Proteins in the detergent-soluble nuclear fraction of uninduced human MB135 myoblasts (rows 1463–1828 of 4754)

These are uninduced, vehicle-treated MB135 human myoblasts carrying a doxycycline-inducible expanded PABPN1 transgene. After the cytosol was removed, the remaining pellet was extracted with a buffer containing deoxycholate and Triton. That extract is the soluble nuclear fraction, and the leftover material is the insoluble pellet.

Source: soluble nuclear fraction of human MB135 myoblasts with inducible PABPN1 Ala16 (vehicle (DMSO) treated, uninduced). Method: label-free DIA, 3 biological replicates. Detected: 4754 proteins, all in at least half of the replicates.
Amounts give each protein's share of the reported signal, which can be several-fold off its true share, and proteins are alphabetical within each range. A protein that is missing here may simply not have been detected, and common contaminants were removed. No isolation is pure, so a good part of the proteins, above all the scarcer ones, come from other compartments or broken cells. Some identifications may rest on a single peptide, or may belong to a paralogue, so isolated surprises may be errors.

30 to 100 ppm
gene	protein_name	annotated_in
AARS1	Alanine--tRNA ligase, cytoplasmic	cytoplasm and nucleus
AATF	Protein AATF	nucleus and nucleolus
ABCE1	ATP-binding cassette sub-family E member 1	cytoplasm and mitochondrion
ABCF2	ATP-binding cassette sub-family F member 2	
ACADVL	Very long-chain specific acyl-CoA dehydrogenase, mitochondrial	mitochondrion
ACLY	ATP-citrate synthase	cytoplasm and cytosol
ACP1	Low molecular weight phosphotyrosine protein phosphatase	cytoplasm
ACSL4/ACSL3	Long-chain-fatty-acid--CoA ligase 4	mitochondrion and peroxisome
AHSA1	Activator of 90 kDa heat shock protein ATPase homolog 1	cytoplasm and cytosol
AKAP17A	A-kinase anchor protein 17A	nucleus
AKR1C3	Aldo-keto reductase family 1 member C3	cytoplasm
ALDH1B1	Aldehyde dehydrogenase X, mitochondrial	mitochondrion
ALDH7A1	Alpha-aminoadipic semialdehyde dehydrogenase	cytoplasm and cytosol
ANAPC7	Anaphase-promoting complex subunit 7	cytoplasm and cytoskeleton
ANP32B	Acidic leucine-rich nuclear phosphoprotein 32 family member B	nucleus and cytoplasm
ANXA11	Annexin A11	cytoplasm and melanosome
ANXA4	Annexin A4	zymogen granule membrane
ANXA7	Annexin A7	
APEH	Acylamino-acid-releasing enzyme	cytoplasm
ARF5	ADP-ribosylation factor 5	Golgi and cytoplasm
ARHGAP1	Rho GTPase-activating protein 1	cytoplasm
ARHGAP17	Rho GTPase-activating protein 17	membrane and cytoplasm
ARID1B	AT-rich interactive domain-containing protein 1B	nucleus
ARMCX1	Armadillo repeat-containing X-linked protein 1	mitochondrion
ARSA	Arylsulfatase A	endoplasmic reticulum and lysosome
ASCC3	Activating signal cointegrator 1 complex subunit 3	nucleus and cytoplasm
ATIC	Bifunctional purine biosynthesis protein ATIC	cytoplasm and cytosol
ATP5F1C	ATP synthase F(1) complex subunit gamma, mitochondrial	mitochondrion
ATP5PB	ATP synthase peripheral stalk subunit b, mitochondrial	mitochondrion
ATP6V0C	V-type proton ATPase 16 kDa proteolipid subunit c	cytoplasmic vesicle and clathrin-coated vesicle membrane
AURKB	Aurora kinase B	nucleus and chromosome
B2M	Beta-2-microglobulin	secreted and cell surface
BACC1	BPTF-associated chromatin complex component 1	nucleus
BAX	Apoptosis regulator BAX	mitochondrion and cytoplasm
BCKDK	Branched-chain alpha-ketoacid dehydrogenase kinase	mitochondrion
BMS1	Ribosome biogenesis protein BMS1 homolog	nucleus and nucleolus
C5orf24	UPF0461 protein C5orf24	
CACYBP	Calcyclin-binding protein	nucleus and cytoplasm
CAP2	Adenylyl cyclase-associated protein 2	cell membrane
CAVIN3	Caveolae-associated protein 3	cytoplasm and membrane
CAVIN4	Caveolae-associated protein 4	cytoplasm and myofibril
CBLL1	E3 ubiquitin-protein ligase Hakai	nucleus and nucleoplasm
CCDC124	Coiled-coil domain-containing protein 124	cytoplasm and cytoskeleton
CCDC50	Coiled-coil domain-containing protein 50	cytoplasm
CCDC9B	Coiled-coil domain-containing protein 9B	
CCN1	CCN family member 1	secreted
CCN2	CCN family member 2	secreted and extracellular space
CD2BP2	CD2 antigen cytoplasmic tail-binding protein 2	cytoplasm and nucleus
CD47	Leukocyte surface antigen CD47	cell membrane
CDC23	Cell division cycle protein 23 homolog	
CDC27	Cell division cycle protein 27 homolog	nucleus and cytoplasm
CDK1	Cyclin-dependent kinase 1	nucleus and cytoplasm
CDK13/CDK12	Cyclin-dependent kinase 13	nucleus
CEBPD	CCAAT/enhancer-binding protein delta	nucleus
CELF1	CUGBP Elav-like family member 1	nucleus and cytoplasm
CENPF	Centromere protein F	cytoplasm and perinuclear region
CEP44	Centrosomal protein of 44 kDa	cytoplasm and cytoskeleton
CGGBP1	CGG triplet repeat-binding protein 1	nucleus
CHAMP1	Chromosome alignment-maintaining phosphoprotein 1	nucleus and chromosome
CHCHD6	MICOS complex subunit MIC25	mitochondrion
CKAP2	Cytoskeleton-associated protein 2	cytoplasm and cytoskeleton
CLIC6	Chloride intracellular channel protein 6	cytoplasm and cell membrane
COL18A1	Collagen alpha-1(XVIII) chain	secreted and extracellular space
COMT	Catechol O-methyltransferase	cytoplasm and cell membrane
COPS3	COP9 signalosome complex subunit 3	cytoplasm and nucleus
COPS7A	COP9 signalosome complex subunit 7a	cytoplasm and nucleus
COX7A2	Cytochrome c oxidase subunit 7A2, mitochondrial	mitochondrion
CPSF4	Cleavage and polyadenylation specificity factor subunit 4	nucleus
CSE1L	Exportin-2	cytoplasm and nucleus
CSTB	Cystatin-B	cytoplasm and nucleus
CTNNBL1	Beta-catenin-like protein 1	nucleus and cytoplasm
CTR9	RNA polymerase-associated protein CTR9 homolog	nucleus
CTSA	Lysosomal protective protein	lysosome
CXXC5	CXXC-type zinc finger protein 5	nucleus and cytoplasm
CYB5B	Cytochrome b5 type B	mitochondrion
CYFIP1/CYFIP2	Cytoplasmic FMR1-interacting protein 1	cytoplasm and perinuclear region
DARS1	Aspartate--tRNA ligase, cytoplasmic	cytoplasm and cytosol
DCPS	m7GpppX diphosphatase	cytoplasm and nucleus
DDX19A	ATP-dependent RNA helicase DDX19A	cytoplasm and nucleus
DDX52	Probable ATP-dependent RNA helicase DDX52	nucleus and nucleolus
DDX56	Probable ATP-dependent RNA helicase DDX56	nucleus and nucleolus
DERL1	Derlin-1	endoplasmic reticulum
DMD	Dystrophin	cell membrane and sarcolemma
DNTTIP1	Deoxynucleotidyltransferase terminal-interacting protein 1	nucleus
DPM1	Dolichol-phosphate mannosyltransferase subunit 1	endoplasmic reticulum
DPYSL3/DPYSL2	Dihydropyrimidinase-related protein 3	cytoplasm and cell projection
DSP	Desmoplakin	cell junction and desmosome
DYNC1LI1	Cytoplasmic dynein 1 light intermediate chain 1	cytoplasm and chromosome
EHD1/EHD3/EHD2	EH domain-containing protein 1	recycling endosome membrane and early endosome membrane
EHMT1	Histone-lysine N-methyltransferase EHMT1	nucleus and chromosome
ELOC	Elongin-C	nucleus
EMC1	ER membrane protein complex subunit 1	endoplasmic reticulum
EMP3	Epithelial membrane protein 3	membrane
ENO2	Gamma-enolase	cytoplasm and cell membrane
ENY2	Transcription and mRNA export factor ENY2	nucleus and nucleoplasm
EP400	E1A-binding protein p400	nucleus
ERCC2	General transcription and DNA repair factor IIH helicase subunit XPD	nucleus and cytoplasm
ERO1A	ERO1-like protein alpha	endoplasmic reticulum and Golgi
ERP44	Endoplasmic reticulum resident protein 44	endoplasmic reticulum
ESYT1	Extended synaptotagmin-1	endoplasmic reticulum and cell membrane
ETHE1	Persulfide dioxygenase ETHE1, mitochondrial	cytoplasm and nucleus
EXOSC5	Exosome complex component RRP46	nucleus and nucleolus
FAM120C	Constitutive coactivator of PPAR-gamma-like protein 2	
FAM162A	Protein FAM162A	mitochondrion
FEN1	Flap endonuclease 1	nucleus and nucleolus
FERMT3	Fermitin family homolog 3	cell projection and podosome
FH	Fumarate hydratase, mitochondrial	mitochondrion and cytoplasm
FKBP8	Peptidyl-prolyl cis-trans isomerase FKBP8	mitochondrion
FMR1	Fragile X messenger ribonucleoprotein 1	cytoplasm and cytoplasmic ribonucleoprotein granule
FTL	Ferritin light chain	cytoplasmic vesicle and autophagosome
FYTTD1	UAP56-interacting factor	nucleus and nucleoplasm
G6PD	Glucose-6-phosphate 1-dehydrogenase	cytoplasm and cytosol
GAA	Lysosomal alpha-glucosidase	lysosome
GET3	ATPase GET3	cytoplasm and endoplasmic reticulum
GGH	Gamma-glutamyl hydrolase	secreted and extracellular space
GGT5	Glutathione hydrolase 5 proenzyme	membrane
GLE1	mRNA export factor GLE1	nucleus and cytoplasm
GLO1	Lactoylglutathione lyase	
GMFB	Glia maturation factor beta	
GPS1	COP9 signalosome complex subunit 1	cytoplasm and nucleus
GRPEL1	GrpE protein homolog 1, mitochondrial	mitochondrion
GSR	Glutathione reductase, mitochondrial	mitochondrion and cytoplasm
GTF3C2	General transcription factor 3C polypeptide 2	nucleus
GTF3C3	General transcription factor 3C polypeptide 3	nucleus
GTF3C4	General transcription factor 3C polypeptide 4	nucleus
GYS2	Glycogen [starch] synthase, liver	
H1-10	Histone H1.10	nucleus and chromosome
HIBADH	3-hydroxyisobutyrate dehydrogenase, mitochondrial	mitochondrion
HK2	Hexokinase-2	mitochondrion and cytoplasm
HLA-G	HLA class I histocompatibility antigen, alpha chain G	cell membrane and endoplasmic reticulum
HMGA2	High mobility group protein HMGI-C	nucleus
HMGCL	Hydroxymethylglutaryl-CoA lyase, mitochondrial	mitochondrion and peroxisome
HNRNPLL	Heterogeneous nuclear ribonucleoprotein L-like	
HSD17B12	Very-long-chain 3-oxoacyl-CoA reductase	endoplasmic reticulum
HTRA2/HTRA3	Serine protease HTRA2, mitochondrial	mitochondrion and endoplasmic reticulum
IARS1	Isoleucine--tRNA ligase, cytoplasmic	cytoplasm and cytosol
IGF2BP2	Insulin-like growth factor 2 mRNA-binding protein 2	nucleus and cytoplasm
IGF2BP3	Insulin-like growth factor 2 mRNA-binding protein 3	nucleus and cytoplasm
IKBIP	Inhibitor of nuclear factor kappa-B kinase-interacting protein	endoplasmic reticulum
IMP4	U3 small nucleolar ribonucleoprotein protein IMP4	nucleus and nucleolus
INF2	Inverted formin-2	cytoplasm and perinuclear region
INTS1	Integrator complex subunit 1	nucleus
INTS10	Integrator complex subunit 10	nucleus
INTS4	Integrator complex subunit 4	nucleus and cytoplasm
INTS5	Integrator complex subunit 5	nucleus and cytoplasm
IPO7	Importin-7	cytoplasm and nucleus
IRF2BPL	Probable E3 ubiquitin-protein ligase IRF2BPL	nucleus
ITGAV	Integrin alpha-V	cell membrane and cell junction
ITPR3	Inositol 1,4,5-trisphosphate-gated calcium channel ITPR3	endoplasmic reticulum and cytoplasmic vesicle
KIF2A/KIF2C	Kinesin-like protein KIF2A	cytoplasm and cytoskeleton
KIF5B	Kinesin-1 heavy chain	cytoplasm and cytoskeleton
KLC1	Kinesin light chain 1	cell projection and growth cone
KPNA1	Importin subunit alpha-5	cytoplasm and nucleus
KRI1	Protein KRI1 homolog	
LAMA2	Laminin subunit alpha-2	secreted and extracellular space
LAMB2	Laminin subunit beta-2	secreted and extracellular space
LAMC1	Laminin subunit gamma-1	secreted and extracellular space
LAMP2	Lysosome-associated membrane glycoprotein 2	lysosome and endosome membrane
LAMTOR1	Ragulator complex protein LAMTOR1	lysosome and late endosome membrane
LANCL1	Glutathione S-transferase LANCL1	cytoplasm and cell membrane
LARP4B	La-related protein 4B	cytoplasm and cytosol
LARS1	Leucine--tRNA ligase, cytoplasmic	cytoplasm
LPXN	Leupaxin	cytoplasm and cell junction
LRRC47	Leucine-rich repeat-containing protein 47	
LSP1	Lymphocyte-specific protein 1	cell membrane
LUC7L3	Luc7-like protein 3	nucleus
MAGT1	Dolichyl-diphosphooligosaccharide--protein glycosyltransferase subunit MAGT1	cell membrane and endoplasmic reticulum
MAN2C1	Alpha-mannosidase 2C1	cytoplasm
MAPK4	Mitogen-activated protein kinase 4	cytoplasm and nucleus
MAPRE1	Microtubule-associated protein RP/EB family member 1	cytoplasm and cytoskeleton
MARCKS	Myristoylated alanine-rich C-kinase substrate	cell membrane and cytoplasm
MAT2B	Methionine adenosyltransferase 2 subunit beta	
MCM4	DNA replication licensing factor MCM4	nucleus and chromosome
MEAF6	Chromatin modification-related protein MEAF6	nucleus and nucleolus
MECP2	Methyl-CpG-binding protein 2	nucleus
MED14	Mediator of RNA polymerase II transcription subunit 14	nucleus
MED16	Mediator of RNA polymerase II transcription subunit 16	nucleus
MED25	Mediator of RNA polymerase II transcription subunit 25	nucleus
MEN1	Menin	nucleus
MGAT1	Alpha-1,3-mannosyl-glycoprotein 2-beta-N-acetylglucosaminyltransferase	Golgi and cytoplasm
MIDEAS	Mitotic deacetylase-associated SANT domain protein	nucleus
MORF4L2/MORF4L1	Mortality factor 4-like protein 2	nucleus
MRGBP	MRG/MORF4L-binding protein	nucleus
MT-CYB	Cytochrome b	mitochondrion
MT-ND6	NADH-ubiquinone oxidoreductase chain 6	mitochondrion
MTX1	Metaxin-1	membrane and mitochondrion
MYDGF	Myeloid-derived growth factor	secreted and endoplasmic reticulum
NAP1L4	Nucleosome assembly protein 1-like 4	nucleus and cytoplasm
NCKAP1	Nck-associated protein 1	cell membrane and cell projection
NCOR2	Nuclear receptor corepressor 2	nucleus
NDC1	Nucleoporin NDC1	nucleus and nuclear pore complex
NDUFA3	NADH dehydrogenase [ubiquinone] 1 alpha subcomplex subunit 3	mitochondrion
NDUFA8	NADH dehydrogenase [ubiquinone] 1 alpha subcomplex subunit 8	mitochondrion
NDUFB3	NADH dehydrogenase [ubiquinone] 1 beta subcomplex subunit 3	mitochondrion
NDUFB5	NADH dehydrogenase [ubiquinone] 1 beta subcomplex subunit 5, mitochondrial	mitochondrion
NDUFB9	NADH dehydrogenase [ubiquinone] 1 beta subcomplex subunit 9	mitochondrion
NDUFS4	NADH dehydrogenase [ubiquinone] iron-sulfur protein 4, mitochondrial	mitochondrion
NDUFS6	NADH dehydrogenase [ubiquinone] iron-sulfur protein 6, mitochondrial	mitochondrion
NDUFS8	NADH dehydrogenase [ubiquinone] iron-sulfur protein 8, mitochondrial	mitochondrion
NGDN	Neuroguidin	nucleus and nucleolus
NHERF1	Na(+)/H(+) exchange regulatory cofactor NHE-RF1	cytoplasm and apical cell membrane
NHLRC2	NHL repeat-containing protein 2	cytoplasm and cytosol
NIFK	MKI67 FHA domain-interacting nucleolar phosphoprotein	nucleus and nucleolus
NMT1	Glycylpeptide N-tetradecanoyltransferase 1	cytoplasm and cytosol
NOL10	Nucleolar protein 10	nucleus and nucleolus
NOL7	U3 small nucleolar RNA-associated protein NOL7	nucleus and nucleolus
NOP10	H/ACA ribonucleoprotein complex subunit 3	nucleus and nucleolus
NOP53	Ribosome biogenesis protein NOP53	nucleus and nucleolus
NSD2	Histone-lysine N-methyltransferase NSD2	nucleus and chromosome
NSD3	Histone-lysine N-methyltransferase NSD3	nucleus and chromosome
NUDC	Nuclear migration protein nudC	cytoplasm and cytoskeleton
NUMB	Protein numb homolog	cell membrane and endosome membrane
NUP42	Nucleoporin NUP42	nucleus and nuclear pore complex
OGDH	2-oxoglutarate dehydrogenase complex component E1	mitochondrion and nucleus
OSBPL5	Oxysterol-binding protein-related protein 5	endoplasmic reticulum
OXSR1	Serine/threonine-protein kinase OSR1	cytoplasm
PAFAH1B1	Platelet-activating factor acetylhydrolase IB subunit beta	cytoplasm and cytoskeleton
PAG1	Phosphoprotein associated with glycosphingolipid-enriched microdomains 1	cell membrane
PAK1IP1	p21-activated protein kinase-interacting protein 1	nucleus and nucleolus
PBX3	Pre-B-cell leukemia transcription factor 3	nucleus
PCID2	PCI domain-containing protein 2	cytoplasm and nucleus
PCM1	Pericentriolar material 1 protein	cytoplasm and cytoskeleton
PDCD6IP	Programmed cell death 6-interacting protein	cytoplasm and cytosol
PDHA1	Pyruvate dehydrogenase E1 component subunit alpha, somatic form, mitochondrial	mitochondrion
PDHB	Pyruvate dehydrogenase E1 component subunit beta, mitochondrial	mitochondrion
PFDN1	Prefoldin subunit 1	
PFDN6	Prefoldin subunit 6	
PFKL/PFKP	ATP-dependent 6-phosphofructokinase, liver type	cytoplasm
PFKP	ATP-dependent 6-phosphofructokinase, platelet type	cytoplasm
PGD	6-phosphogluconate dehydrogenase, decarboxylating	cytoplasm
PGRMC2	Membrane-associated progesterone receptor component 2	membrane and nucleus
PHF3	PHD finger protein 3	
PLCB3	1-phosphatidylinositol 4,5-bisphosphate phosphodiesterase beta-3	cytoplasm and membrane
PLCB4	1-phosphatidylinositol 4,5-bisphosphate phosphodiesterase beta-4	cell membrane
PLK1	Serine/threonine-protein kinase PLK1	nucleus and chromosome
PLPP3	Phospholipid phosphatase 3	cell membrane and basolateral cell membrane
PNKP	Bifunctional polynucleotide phosphatase/kinase	nucleus and chromosome
PNO1	RNA-binding protein PNO1	nucleus and nucleolus
POLR2G	DNA-directed RNA polymerase II subunit RPB7	nucleus
POP1	Ribonucleases P/MRP protein subunit POP1	nucleus and nucleolus
POP7	Ribonuclease P protein subunit p20	nucleus and nucleolus
PPBP	Platelet basic protein	secreted
PPIL3	Peptidyl-prolyl cis-trans isomerase-like 3	
PPP1R12C	Protein phosphatase 1 regulatory subunit 12C	cytoplasm and cytoskeleton
PPP1R8	Nuclear inhibitor of protein phosphatase 1	nucleus and cytoplasm
PPT1	Palmitoyl-protein thioesterase 1	lysosome and secreted
PRC1	Protein regulator of cytokinesis 1	nucleus and cytoplasm
PRKAR1A	cAMP-dependent protein kinase type I-alpha regulatory subunit	cell membrane
PSMD8	26S proteasome non-ATPase regulatory subunit 8	
PSME2	Proteasome activator complex subunit 2	
PTMS	Parathymosin	
PTPN2	Tyrosine-protein phosphatase non-receptor type 2	endoplasmic reticulum and nucleus
PUM3	Pumilio homolog 3	nucleus and nucleolus
PURA	Transcriptional activator protein Pur-alpha	nucleus
PYGL	Glycogen phosphorylase, liver form	cytoplasm and cytosol
RAB10	Ras-related protein Rab-10	cytoplasmic vesicle membrane and Golgi
RAB14	Ras-related protein Rab-14	recycling endosome and early endosome membrane
RACGAP1	Rac GTPase-activating protein 1	nucleus and cytoplasm
RAD23A/RAD23B	UV excision repair protein RAD23 homolog A	nucleus
RANBP1	Ran-specific GTPase-activating protein	
RAP2A/RAP2B/RAP2C	Ras-related protein Rap-2a	midbody and cell projection
RB1	Retinoblastoma-associated protein	nucleus and cytoplasm
RBM22	Pre-mRNA-splicing factor RBM22	nucleus and cytoplasm
RBM24/RBM38	RNA-binding protein 24	nucleus and cytoplasm
RBM34	RNA-binding protein 34	nucleus and nucleolus
RBM4	RNA-binding protein 4	nucleus and nucleolus
RBMS3	RNA-binding motif, single-stranded-interacting protein 3	cytoplasm
RBMXL1	RNA binding motif protein, X-linked-like-1	nucleus
RBX1	E3 ubiquitin-protein ligase RBX1	cytoplasm and nucleus
RCC2	Protein RCC2	nucleus and nucleolus
REEP5	Receptor expression-enhancing protein 5	endoplasmic reticulum and sarcoplasmic reticulum membrane
RING1	E3 ubiquitin-protein ligase RING1	nucleus
RNMT	mRNA cap guanine-N(7) methyltransferase	nucleus
ROCK1	Rho-associated protein kinase 1	cytoplasm and cytoskeleton
RPA1	Replication protein A 70 kDa DNA-binding subunit	nucleus and pml body
RPL34	Large ribosomal subunit protein eL34	cytoplasm and cytosol
RPP38	Ribonuclease P protein subunit p38	nucleus and nucleolus
RPRD2	Regulation of nuclear pre-mRNA domain-containing protein 2	
RRAS	Ras-related protein R-Ras	cell membrane
RRAS2	Ras-related protein R-Ras2	cell membrane and Golgi
RRP7A	Ribosomal RNA-processing protein 7 homolog A	nucleus and nucleolus
S100A4	Protein S100-A4	secreted and nucleus
SART3	Spliceosome associated factor 3, U4/U6 recycling protein	nucleus and nucleoplasm
SBDS	Ribosome maturation protein SBDS	cytoplasm and nucleus
SCAF1	Splicing factor, arginine/serine-rich 19	nucleus
SCAF11	Protein SCAF11	nucleus
SCCPDH	Saccharopine dehydrogenase-like oxidoreductase	
SCFD1	Sec1 family domain-containing protein 1	cytoplasm and endoplasmic reticulum
SEMA7A	Semaphorin-7A	cell membrane
SFXN1	Sideroflexin-1	mitochondrion
SGCD	Delta-sarcoglycan	cell membrane and sarcolemma
SGF29	SAGA-associated factor 29	nucleus
SHMT1/SHMT2	Serine hydroxymethyltransferase, cytosolic	cytoplasm
SLC16A1	Monocarboxylate transporter 1	cell membrane and basolateral cell membrane
SLC7A5	Large neutral amino acids transporter small subunit 1	apical cell membrane and cell membrane
SMARCD3	SWI/SNF-related matrix-associated actin-dependent regulator of chromatin subfamily D member 3	nucleus
SMC4	Structural maintenance of chromosomes protein 4	nucleus and cytoplasm
SNAP91/PICALM	Clathrin coat assembly protein AP180	cell membrane and membrane
SPATS2L	SPATS2-like protein	cytoplasm and nucleus
SPCS2	Signal peptidase complex subunit 2	endoplasmic reticulum
SRM	Spermidine synthase	
SRPRB	Signal recognition particle receptor subunit beta	endoplasmic reticulum
SRSF5	Serine/arginine-rich splicing factor 5	nucleus
SSBP1	Single-stranded DNA-binding protein, mitochondrial	mitochondrion
SSRP1	FACT complex subunit SSRP1	nucleus and nucleolus
ST13	Hsc70-interacting protein	cytoplasm
STAG2	Cohesin subunit SA-2	nucleus and chromosome
STAT2	Signal transducer and activator of transcription 2	cytoplasm and nucleus
STRN4	Striatin-4	cytoplasm
STT3B	Dolichyl-diphosphooligosaccharide--protein glycosyltransferase subunit STT3B	endoplasmic reticulum
STUB1	E3 ubiquitin-protein ligase CHIP	cytoplasm and nucleus
SUDS3	Sin3 histone deacetylase corepressor complex component SDS3	nucleus
SYNE2	Nesprin-2	nucleus and sarcoplasmic reticulum membrane
SYNPO	Synaptopodin	cytoplasm and cytoskeleton
TAPBP	Tapasin	endoplasmic reticulum
TCAF1	TRPM8 channel-associated factor 1	cell membrane
TERF2	Telomeric repeat-binding factor 2	nucleus and chromosome
TERF2IP	Telomeric repeat-binding factor 2-interacting protein 1	nucleus and cytoplasm
TFIP11	Tuftelin-interacting protein 11	cytoplasm and nucleus
THOC7	THO complex subunit 7	cytoplasm and nucleus
TMBIM1	Protein lifeguard 3	membrane and lysosome
TMED7	Transmembrane emp24 domain-containing protein 7	endoplasmic reticulum and Golgi
TMEM106B	Transmembrane protein 106B	late endosome membrane and lysosome
TMX3	Protein disulfide-isomerase TMX3	endoplasmic reticulum
TNNT1/TNNT2	Troponin T, slow skeletal muscle	
TNPO2/TNPO1	Transportin-2	cytoplasm and nucleus
TOMM70	Mitochondrial import receptor subunit TOM70	mitochondrion
TPD52L2	Tumor protein D54	
TRAM1	Translocating chain-associated membrane protein 1	endoplasmic reticulum
TRRAP	Transformation/transcription domain-associated protein	nucleus
TWF1	Twinfilin-1	cytoplasm and cytoskeleton
TXNDC12	Thioredoxin domain-containing protein 12	endoplasmic reticulum
UBE2D3/UBE2D2	Ubiquitin-conjugating enzyme E2 D3	cell membrane and endosome membrane
UBE2L3	Ubiquitin-conjugating enzyme E2 L3	nucleus and cytoplasm
UBE2M	NEDD8-conjugating enzyme Ubc12	
UBE2Q2	Ubiquitin-conjugating enzyme E2 Q2	cytoplasm
UBE2V1/UBE2V2	Ubiquitin-conjugating enzyme E2 variant 1	nucleus
UBFD1	Ubiquitin domain-containing protein UBFD1	
UBXN6	UBX domain-containing protein 6	cytoplasm and cytosol
UCHL5	Ubiquitin carboxyl-terminal hydrolase isozyme L5	cytoplasm and nucleus
UFD1	Ubiquitin recognition factor in ER-associated degradation protein 1	nucleus and cytoplasm
UFM1	Ubiquitin-fold modifier 1	nucleus and cytoplasm
UGGT1	UDP-glucose:glycoprotein glucosyltransferase 1	endoplasmic reticulum
UNC45A	Protein unc-45 homolog A	cytoplasm and perinuclear region
UQCR10	Cytochrome b-c1 complex subunit 9	mitochondrion
USP5	Ubiquitin carboxyl-terminal hydrolase 5	cytoplasm and stress granule
UTP11	Probable U3 small nucleolar RNA-associated protein 11	nucleus and nucleolus
UTP3	Something about silencing protein 10	nucleus and nucleolus
UTP6	U3 small nucleolar RNA-associated protein 6 homolog	nucleus and nucleolus
VAMP5	Vesicle-associated membrane protein 5	cell membrane and endomembrane system
VAPB	Vesicle-associated membrane protein-associated protein B/C	endoplasmic reticulum
VARS1	Valine--tRNA ligase	
VASP	Vasodilator-stimulated phosphoprotein	cytoplasm and cytoskeleton
VMA21	Vacuolar ATPase assembly integral membrane protein VMA21	endoplasmic reticulum and cytoplasmic vesicle
VPS35	Vacuolar protein sorting-associated protein 35	cytoplasm and membrane
WDR26	WD repeat-containing protein 26	cytoplasm and nucleus
WDR74	WD repeat-containing protein 74	nucleus and nucleolus
WRNIP1	ATPase WRNIP1	nucleus and cytoplasm
XRCC1	DNA repair protein XRCC1	nucleus and chromosome
YAP1	Transcriptional coactivator YAP1	cytoplasm and nucleus
YARS1	Tyrosine--tRNA ligase, cytoplasmic	cytoplasm and nucleus
YTHDC1	YTH domain-containing protein 1	nucleus
YY1	Transcriptional repressor protein YY1	nucleus
ZBTB20	Zinc finger and BTB domain-containing protein 20	nucleus
ZDHHC5	Palmitoyltransferase ZDHHC5	cell membrane and synapse
ZMYM4	Zinc finger MYM-type protein 4	